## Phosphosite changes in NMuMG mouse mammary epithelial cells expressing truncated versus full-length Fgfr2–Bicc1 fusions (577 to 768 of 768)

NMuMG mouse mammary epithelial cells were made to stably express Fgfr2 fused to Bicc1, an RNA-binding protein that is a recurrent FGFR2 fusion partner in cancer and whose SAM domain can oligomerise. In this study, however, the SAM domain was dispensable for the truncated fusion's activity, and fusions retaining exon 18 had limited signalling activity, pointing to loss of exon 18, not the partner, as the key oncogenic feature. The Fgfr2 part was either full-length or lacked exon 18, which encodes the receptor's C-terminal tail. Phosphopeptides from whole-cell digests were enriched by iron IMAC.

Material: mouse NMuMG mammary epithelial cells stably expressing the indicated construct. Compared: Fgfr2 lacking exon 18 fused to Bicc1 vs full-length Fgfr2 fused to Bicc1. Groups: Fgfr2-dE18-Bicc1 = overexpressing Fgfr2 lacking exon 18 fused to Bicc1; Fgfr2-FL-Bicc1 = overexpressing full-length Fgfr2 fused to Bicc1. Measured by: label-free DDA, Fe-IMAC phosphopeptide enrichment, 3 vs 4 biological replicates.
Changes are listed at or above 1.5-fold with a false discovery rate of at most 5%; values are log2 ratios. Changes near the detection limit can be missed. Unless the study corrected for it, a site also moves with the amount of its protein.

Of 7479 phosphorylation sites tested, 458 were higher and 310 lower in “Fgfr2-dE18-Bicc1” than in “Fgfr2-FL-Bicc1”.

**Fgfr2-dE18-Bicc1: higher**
  Stambpl1 S242 [Q76N33] | +0.8, 3/3 agree
  Map1b T1928 [P14873] | +0.8, 3/3 agree
  Vash2 S302 [Q8C5G2] | +0.8, 3/3 agree
  Hdgfl2 S450 [Q3UMU9] | +0.8, 3/3 agree
  Prune2 S1232 [Q52KR3] | +0.8, 3/3 agree
  Sash1 S500 [P59808] | +0.8, 3/3 agree
  Fgd6 S494 [Q69ZL1] | +0.8, 3/3 agree
  Cstb Y97 [Q62426] | +0.8, 3/3 agree
  Slc12a4 S967 [Q9JIS8] | +0.8, 3/3 agree
  Prune2 S2850 [Q52KR3] | +0.8, 3/3 agree
  Efhd2 S74 [Q9D8Y0] | +0.8, 3/3 agree
  Fgfr2 Y657 [P21803] | +0.8, 3/3 agree
  Bag3 S360 [Q9JLV1] | +0.8, 3/3 agree
  Ncbp1 S22 [Q3UYV9] | +0.8, 3/3 agree
  Sh3pxd2b S672 [A2AAY5] | +0.8, 3/3 agree
  Sntb2 S373 [Q61235] | +0.8, 3/3 agree
  Fam110c S350 [Q8VE94] | +0.8, 3/3 agree
  Tnrc6b S840 [Q8BKI2] | +0.8, 3/3 agree
  Iws1 S667 [Q8C1D8] | +0.8, 3/3 agree
  Arhgef40 S1472 [Q3UPH7] | +0.8, 3/3 agree
  Zc3hav1 S490 [Q3UPF5] | +0.8, 3/3 agree
  Pfkfb2 S469 [P70265] | +0.8, 3/3 agree
  Cep170 S1213 [Q6A065] | +0.8, 3/3 agree
  Ptpn21 S658 [Q62136] | +0.7, 3/3 agree
  Atxn2 S653 [O70305] | +0.7, 3/3 agree
  Peak1 S722 [Q69Z38] | +0.7, 3/3 agree
  Necap1 T211 [Q9CR95] | +0.7, 3/3 agree
  Mapk3 T203 [Q63844] | +0.7, 3/3 agree
  Uba1 S46 [Q02053] | +0.7, 3/3 agree
  Fosl1 S267 [P48755] | +0.7, 3/3 agree
  Septin9 T143 [Q80UG5] | +0.7, 3/3 agree
  Macf1 S1367 [Q9QXZ0] | +0.7, 3/3 agree
  Trip12 S1024 [G5E870] | +0.7, 3/3 agree
  Rps6 S240 [P62754] | +0.7, 3/3 agree
  Nav1 S762 [Q8CH77] | +0.7, 3/3 agree
  Tmsb10 T23 [Q6ZWY8] | +0.7, 3/3 agree
  Krt8 S438 [P11679] | +0.7, 3/3 agree
  Ap3d1 S9 [O54774] | +0.7, 3/3 agree
  Sh3pxd2a S514 [O89032] | +0.7, 3/3 agree
  Eeig2 S267 [Q8BQS4] | +0.7, 3/3 agree
  Tnks1bp1 S1643 [P58871] | +0.7, 3/3 agree
  Rab11fip5 S486 [Q8R361] | +0.7, 3/3 agree
  Tnks1bp1 S976 [P58871] | +0.7, 3/3 agree
  Svil S632 [Q8K4L3] | +0.7, 3/3 agree
  Mtdh T96 [Q80WJ7] | +0.7, 3/3 agree
  Phf6 S145 [Q9D4J7] | +0.7, 3/3 agree
  Gja1 S255 [P23242] | +0.7, 3/3 agree
  Arap1 S232 [Q4LDD4] | +0.7, 2/2 agree
  Errfi1 S251 [Q99JZ7] | +0.7, 3/3 agree
  Ercc6l S852 [Q8BHK9] | +0.7, 3/3 agree
  Svil T811 [Q8K4L3] | +0.7, 3/3 agree
  Arhgef40 T1072 [Q3UPH7] | +0.7, 3/3 agree
  Sh3pxd2a S592 [O89032] | +0.7, 3/3 agree
  Hmga2 S104 [P52927] | +0.7, 3/3 agree
  Arhgef40 S994 [Q3UPH7] | +0.7, 3/3 agree
  Ifi211 S158 [P0DOV1] | +0.7, 3/3 agree
  Nav1 S145 [Q8CH77] | +0.7, 3/3 agree
  Ptpn14 S594 [Q62130] | +0.7, 3/3 agree
  E2f8 S102 [Q58FA4] | +0.7, 3/3 agree
  Cttnbp2nl S556 [Q99LJ0] | +0.7, 3/3 agree
  Dlg5 S1702 [E9Q9R9] | +0.7, 3/3 agree
  Dlg5 S1700 [E9Q9R9] | +0.7, 3/3 agree
  Spp1 S283 [P10923] | +0.7, 3/3 agree
  Bicc1 T755 [Q99MQ1] | +0.7, 3/3 agree
  Nfkb2 Y77 [Q9WTK5] | +0.7, 3/3 agree
  Tmsb4x T29 [P20065] | +0.7, 3/3 agree
  Nav1 S394 [Q8CH77] | +0.7, 3/3 agree
  Ptpn12 S555 [P35831] | +0.7, 3/3 agree
  Rtp4 S181 [Q9ER80] | +0.7, 3/3 agree
  Peak1 S282 [Q69Z38] | +0.7, 3/3 agree
  Tnks1bp1 S911 [P58871] | +0.7, 3/3 agree
  Svil S227 [Q8K4L3] | +0.7, 3/3 agree
  Ddx3x Y400 [Q62167] | +0.7, 3/3 agree
  Map1b S1260 [P14873] | +0.7, 3/3 agree
  Mtcl1 S74 [Q3UHU5] | +0.7, 3/3 agree
  Ptpn12 S448 [P35831] | +0.7, 3/3 agree
  Csnk1e S363 [Q9JMK2] | +0.7, 3/3 agree
  Rbms1 S38 [Q91W59] | +0.7, 2/2 agree
  Svil S666 [Q8K4L3] | +0.7, 3/3 agree
  Pstpip1 S318 [P97814] | +0.7, 3/3 agree
  Rab11fip5 S188 [Q8R361] | +0.7, 3/3 agree
  Arhgef40 S995 [Q3UPH7] | +0.7, 3/3 agree
  Parvb S8 [Q9ES46] | +0.7, 3/3 agree
  Slc16a1 S213 [P53986] | +0.7, 3/3 agree
  E2f8 S20 [Q58FA4] | +0.7, 3/3 agree
  Mycbp2 S2943 [Q7TPH6] | +0.7, 3/3 agree
  Eps8 S658 [Q08509] | +0.7, 3/3 agree
  Myof Y458 [Q69ZN7] | +0.7, 2/2 agree
  Ptpn12 S748 [P35831] | +0.7, 3/3 agree
  Skt S1570 [A2AQ25] | +0.7, 3/3 agree
  Kctd12 S189 [Q6WVG3] | +0.7, 3/3 agree
  Edc3 S131 [Q8K2D3] | +0.7, 3/3 agree
  Fhod1 T499 [Q6P9Q4] | +0.7, 3/3 agree
  Fhod1 S502 [Q6P9Q4] | +0.7, 3/3 agree
  Foxo3 S252 [Q9WVH4] | +0.7, 3/3 agree
  Tmcc3 S216 [Q8R310] | +0.7, 3/3 agree
  Mast4 S912 [Q811L6] | +0.7, 3/3 agree
  Hmga1 S6 [P17095] | +0.7, 3/3 agree
  Flna S1010 [Q8BTM8] | +0.7, 3/3 agree
  Rtp4 S179 [Q9ER80] | +0.7, 3/3 agree
  Pakap S995 [O54931] | +0.7, 3/3 agree
  Cask S582 [O70589] | +0.7, 3/3 agree
  Cnot3 S299 [Q8K0V4] | +0.7, 3/3 agree
  Nop56 S554 [Q9D6Z1] | +0.7, 3/3 agree
  Errfi1 S301 [Q99JZ7] | +0.7, 3/3 agree
  Tacc2 S763 [Q9JJG0] | +0.7, 3/3 agree
  Nhsl3 S610 [A2A7S8] | +0.7, 3/3 agree
  Lgals1 S30 [P16045] | +0.7, 3/3 agree
  Foxa1 S327 [P35582] | +0.7, 3/3 agree
  Gps1 S454 [Q99LD4] | +0.7, 3/3 agree
  Slc16a1 S210 [P53986] | +0.7, 3/3 agree
  Slc20a2 S385 [Q80UP8] | +0.7, 3/3 agree
  Itpr3 S2669 [P70227] | +0.7, 3/3 agree
  Skt S1843 [A2AQ25] | +0.7, 3/3 agree
  Lmna S407 [P48678] | +0.6, 3/3 agree
  Pkn2 S582 [Q8BWW9] | +0.6, 3/3 agree
  Lmtk2 S1418 [Q3TYD6] | +0.6, 3/3 agree
  Cdk7 T170 [Q03147] | +0.6, 3/3 agree
  Lrrfip1 S302 [Q3UZ39] | +0.6, 3/3 agree
  Samhd1 S49 [Q60710] | +0.6, 3/3 agree
  Pard3 S1172 [Q99NH2] | +0.6, 3/3 agree
  Gigyf2 S30 [Q6Y7W8] | +0.6, 3/3 agree
  Slc1a5 S518 [P51912] | +0.6, 3/3 agree
  Prrc2a S761 [Q7TSC1] | +0.6, 3/3 agree
  Dpysl3 T514 [Q62188] | +0.6, 3/3 agree
  Crk Y136 [Q64010] | +0.6, 3/3 agree
  Rin1 Y35 [Q921Q7] | +0.6, 3/3 agree
  Krt8 S24 [P11679] | +0.6, 2/2 agree
  Sh3pxd2b S620 [A2AAY5] | +0.6, 3/3 agree
  Rnf213 S274 [E9Q555] | +0.6, 3/3 agree
  Pgm1 S117 [Q9D0F9] | +0.6, 3/3 agree
  Zdhhc5 S621 [Q8VDZ4] | +0.6, 3/3 agree
  Frmd6 S525 [Q8C0V9] | +0.6, 3/3 agree
  Spp1 S271 [P10923] | +0.6, 3/3 agree
  Baiap2 S326 [Q8BKX1] | +0.6, 3/3 agree
  Mical3 S1216 [Q8CJ19] | +0.6, 3/3 agree
  Peak1 S1206 [Q69Z38] | +0.6, 3/3 agree
  Prrc2c S102 [Q3TLH4] | +0.6, 3/3 agree
  Ubap1 S146 [Q8BH48] | +0.6, 3/3 agree
  Ptpn12 S673 [P35831] | +0.6, 3/3 agree
  Aup1 S290 [P70295] | +0.6, 3/3 agree
  Rtn4 S223 [Q99P72] | +0.6, 3/3 agree
  Peak1 S691 [Q69Z38] | +0.6, 2/2 agree
  Fgd6 S557 [Q69ZL1] | +0.6, 3/3 agree
  Map1b S1793 [P14873] | +0.6, 3/3 agree
  Speg S2114 [Q62407] | +0.6, 3/3 agree
  Ddx24 S80 [Q9ESV0] | +0.6, 3/3 agree
  Prkaa1 S496 [Q5EG47] | +0.6, 3/3 agree
  Nedd1 S379 [P33215] | +0.6, 3/3 agree
  Map1b S1911 [P14873] | +0.6, 3/3 agree
  Map1b S2267 [P14873] | +0.6, 3/3 agree
  Jcad S980 [Q5DTX6] | +0.6, 3/3 agree
  Reep4 S152 [Q8K072] | +0.6, 3/3 agree
  Arhgef7 S673 [Q9ES28] | +0.6, 3/3 agree
  Krt18 T22 [P05784] | +0.6, 3/3 agree
  Skp1 T131 [Q9WTX5] | +0.6, 3/3 agree
  Usp6nl S648 [Q80XC3] | +0.6, 3/3 agree
  Lysmd2 S24 [Q9D7V2] | +0.6, 3/3 agree
  Ppp6r1 S739 [Q7TSI3] | +0.6, 3/3 agree
  Sik3 S1218 [Q6P4S6] | +0.6, 3/3 agree
  Safb S626 [D3YXK2] | +0.6, 3/3 agree
  Slc38a2 S22 [Q8CFE6] | +0.6, 3/3 agree
  Epn2 S173 [Q8CHU3] | +0.6, 3/3 agree
  Bin1 S324 [O08539] | +0.6, 3/3 agree
  Srgap3 S858 [Q812A2] | +0.6, 3/3 agree
  Ptpn12 S434 [P35831] | +0.6, 3/3 agree
  Anxa2 Y316 [P07356] | +0.6, 3/3 agree
  Cttnbp2nl S522 [Q99LJ0] | +0.6, 3/3 agree
  Sh3pxd2b S769 [A2AAY5] | +0.6, 3/3 agree
  Sh3pxd2b S291 [A2AAY5] | +0.6, 3/3 agree

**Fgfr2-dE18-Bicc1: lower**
  Numa1 S1739 [E9Q7G0] | -0.6, 3/3 agree
  Cobll1 S770 [Q3UMF0] | -0.6, 3/3 agree
  Lrba S979 [Q9ESE1] | -0.6, 3/3 agree
  Trmt10c S79 [Q3UFY8] | -0.6, 3/3 agree
  Exosc2 S124 [Q8VBV3] | -0.6, 3/3 agree
  Ttc4 S51 [Q8R3H9] | -0.6, 3/3 agree
  Phldb2 S411 [Q8K1N2] | -0.6, 2/2 agree
  Nek1 S997 [P51954] | -0.6, 3/3 agree
  Osbpl11 S194 [Q8CI95] | -0.6, 3/3 agree
  Psen2 S52 [Q61144] | -0.6, 3/3 agree
  Ctnnb1 S552 [Q02248] | -0.6, 3/3 agree
  Slc7a7 S19 [Q9Z1K8] | -0.6, 3/3 agree
  Vcl Y822 [Q64727] | -0.6, 3/3 agree
  Mki67 S337 [E9PVX6] | -0.6, 3/3 agree
  Rras2 S186 [P62071] | -0.6, 3/3 agree
  Msi2 S6 [Q920Q6] | -0.6, 3/3 agree
  Fv4 S639 [P10404] | -0.6, 3/3 agree
  Bod1l S2920 [E9Q6J5] | -0.6, 3/3 agree
  Cobll1 S546 [Q3UMF0] | -0.6, 3/3 agree
  Epb41 S703 [P48193] | -0.6, 3/3 agree
  Tmpo T159 [Q61029-3] | -0.6, 3/3 agree
  Pi4kb S511 [Q8BKC8] | -0.6, 3/3 agree